# GLYAT, Glycine N-acyltransferase in Homo sapiens

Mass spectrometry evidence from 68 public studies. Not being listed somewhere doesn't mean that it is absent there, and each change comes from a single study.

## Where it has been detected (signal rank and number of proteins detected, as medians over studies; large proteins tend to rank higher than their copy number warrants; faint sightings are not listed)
* kidney tubulointerstitium: #160 of 6800 (1 study)
* primary hepatocytes: #140 of 4900 (3 studies, 130 to 150)
* hepatocytes: #130 of 3500 (7 studies, 68 to 200)
* kidney cortex: #150 of 4600 (2 studies, 56 to 240)
* kidney: #140 of 2700 (10 studies, middle half 110 to 220)
* liver: #230 of 4700 (20 studies, middle half 170 to 290)
* hepatocyte spheroids: #190 of 3200 (3 studies, 180 to 200)
* kidney tubules: #310 of 5000 (1 study)
* liver spheroids: #350 of 3700 (2 studies, 170 to 540)
* tubulointerstitium: #260 of 1300 (1 study)
* subcutaneous adipose tissue: #850 of 3900 (3 studies, 360 to 2000)
* glomerulus: #860 of 2900 (2 studies, 520 to 1200)
* HepaRG cells: #770 of 2200 (3 studies, 620 to 940)
* liver microtissues: #740 of 1300 (1 study)
* visceral adipose tissue: #1100 of 2400 (2 studies, 970 to 1200)
* synovial membrane: #2100 of 7000 (1 study)
* thoracic aorta: #2100 of 6800 (1 study)
* breast: #2000 of 5000 (2 studies, 1800 to 2300)
* metastatic pancreatic ductal adenocarcinoma tumor: #2800 of 7000 (1 study)
* liver metastasis: #3800 of 7000 (1 study)

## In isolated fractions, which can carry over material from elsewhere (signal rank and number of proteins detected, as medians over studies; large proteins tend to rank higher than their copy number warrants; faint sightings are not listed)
* liver, low-speed pellet: #100 of 3600 (1 study)
* liver, microsomes: #280 of 3800 (1 study)
* kidney tubulointerstitium, extracellular matrix-enriched fraction: #180 of 1500 (1 study)
* liver, S9 fraction: #160 of 850 (1 study)
* liver, RIPA-soluble fraction: #280 of 2200 (1 study)
* liver, mitochondria: #140 of 480 (1 study)
* glomerulus, extracellular matrix-enriched fraction: #220 of 1100 (1 study)
* liver, RIPA-insoluble fraction: #290 of 1600 (1 study)
* primary hepatocytes, culture medium: #240 of 870 (1 study)
* kidney tubulointerstitium, cellular fraction: #410 of 2000 (1 study)
* glomerulus, cellular fraction: #480 of 2300 (1 study)

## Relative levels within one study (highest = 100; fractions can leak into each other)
* hepatocytes 100, Kupffer cells 8, hepatic stellate cells 1
* adipocytes 100, white adipose tissue 59, stromal vascular fraction 26

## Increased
* human Ff-I01 iPSCs differentiated into hepatocyte-like cells in 2D culture | day 13 of differentiation vs day 0 iPSCs | 2.3x (n=3)
* human Ff-I01 iPSCs differentiated into hepatocyte-like cells in 2D culture | day 17 of differentiation vs day 0 iPSCs | 100x (n=2)
* human Ff-I01 iPSCs differentiated into hepatocyte-like cells in 2D culture | day 21 of differentiation vs day 0 iPSCs | 110x (n=3)
* fresh-frozen tumour tissue from patients with liver or bile duct cancers | hepatocellular carcinoma vs intrahepatic cholangiocarcinoma on normal liver | 3.2x (n=6)

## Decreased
* differentiated human HepaRG hepatocyte-like cells | middle-dose deoxynivalenol vs DMSO vehicle | 1.6x (n=4)
* differentiated human HepaRG hepatocyte-like cells | high-dose deoxynivalenol vs DMSO vehicle | 2.6x (n=4)
* adjacent non-tumour kidney tissue from patients with chromophobe renal cell carcinoma | chromophobe renal cell carcinoma tumour vs adjacent healthy kidney tissue | quantified only in healthy kidney (n=10)
* formalin-fixed paraffin-embedded kidney transplant biopsies from patients | polyomavirus BK nephropathy vs stable graft function control | 3.8x (n=5, technical repeats)
* formalin-fixed paraffin-embedded kidney explant tissue from humans | diabetic kidney disease vs non-diseased kidney | 2x (n=5)
* liver tissue from patients with hepatocellular carcinoma | hepatocellular carcinoma tumor vs adjacent non-tumor tissue | 12x (n=124)
* liver tissue of hepatocellular carcinoma patients | hepatocellular carcinoma tumor vs matched adjacent non-tumor tissue | 12x (n=8)
* formalin-fixed paraffin-embedded liver tissue from patients with hepatocellular carcinoma | lymphocyte-rich hepatocellular carcinoma vs adjacent normal tissue | 3.4x (n=13)
* immune cell-depleted cell pellets (tumor, hepatocyte and stromal cells) from liver tissue of patients with hepatocellular carcinoma | hepatocellular carcinoma tumor vs adjacent non-tumorous liver | 3.7x (n=29)
* RIPA-soluble protein fraction of human liver tissue | severe alcohol-related hepatitis vs healthy liver | 9x (n=11)
* RIPA-soluble protein fraction of human liver tissue | alcohol-related cirrhosis vs healthy liver | 2.1x (n=11)
* RIPA-soluble protein fraction of human liver tissue | severe alcohol-related hepatitis vs alcohol-related cirrhosis | 3.9x (n=12)
* RIPA-insoluble protein fraction of human liver tissue | severe alcohol-related hepatitis vs healthy liver | 6.2x (n=11)
* RIPA-insoluble protein fraction of human liver tissue | severe alcohol-related hepatitis vs alcohol-related cirrhosis | 3.2x (n=11)
* in vitro differentiated human SGBS adipocytes | rosiglitazone vs DMSO (8 days) | 4.9x (n=3)
* in vitro differentiated human SGBS adipocytes | 10 µM TBBPA vs DMSO (8 days) | 7.4x (n=4)
* in vitro differentiated human SGBS adipocytes | 10 µM TBBPS vs DMSO (8 days) | 5.1x (n=4)
* in vitro differentiated human SGBS adipocytes | 10 µM TCBPA vs DMSO (8 days) | 7.5x (n=4)
* in vitro differentiated human SGBS adipocytes | 10 µM TCBPS vs DMSO (8 days) | 2.5x (n=4)

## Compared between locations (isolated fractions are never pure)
* Homo sapiens | primary adipocytes vs stromal vascular fraction | 3.8x higher (n=7)
* Homo sapiens | hepatic stellate cells vs hepatocytes | 1200x lower (n=3)
* Homo sapiens | liver sinusoidal endothelial cells vs hepatocytes | quantified only in Hepatocytes (n=3)
* Homo sapiens | whole adipose tissue vs stromal vascular fraction | 2x higher (n=7)